## rplS, Large ribosomal subunit protein bL19 in Yersinia pestis

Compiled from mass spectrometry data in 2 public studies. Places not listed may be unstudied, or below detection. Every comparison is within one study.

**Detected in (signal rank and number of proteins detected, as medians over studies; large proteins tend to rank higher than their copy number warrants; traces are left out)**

- cultured cells — #54 of 1600 (1 study)
- flea proventriculus (Yersinia pestis with Xenopsylla cheopis) — #170 of 1300 (1 study)

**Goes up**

- Yersinia pestis KIM10+ grown in LB broth at 37 °C to mid-exponential phase; hdfR deletion vs wild type, grown at 37 °C: 2x (n=5)